Title: Prothrombin (F2), Canis lupus

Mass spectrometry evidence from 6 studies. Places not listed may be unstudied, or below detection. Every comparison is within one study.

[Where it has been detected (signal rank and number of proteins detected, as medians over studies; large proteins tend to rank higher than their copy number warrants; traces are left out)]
- blood plasma — no. 34 of 220 (1 study)
- cerebrospinal fluid — no. 73 of 1000 (1 study)
- bone — no. 33 of 110 (1 study)
- mammary tumor — no. 160 of 2000 (1 study)

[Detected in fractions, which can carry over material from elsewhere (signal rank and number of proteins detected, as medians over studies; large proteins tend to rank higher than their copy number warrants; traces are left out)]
- blood serum, depleted of abundant proteins — no. 10 of 370 (1 study)
- cerebrospinal fluid, extracellular vesicles — no. 67 of 1300 (1 study)
- cerebrospinal fluid, SEC fraction 4 — no. 84 of 1100 (1 study)
- cerebrospinal fluid, SEC fraction 5 — no. 92 of 1200 (1 study)
- cerebrospinal fluid, depleted of abundant proteins — no. 100 of 1100 (1 study)

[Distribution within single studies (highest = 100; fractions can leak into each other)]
- fractions of cerebrospinal fluid: whole 100, extracellular vesicles 88, SEC fraction 4 77, SEC fraction 5 54, down to depleted of abundant proteins 49

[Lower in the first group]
- laser-capture microdissected stroma of canine simple mammary carcinoma tissue | cancer-associated stroma vs matched normal stroma | 2.4-fold (n=14)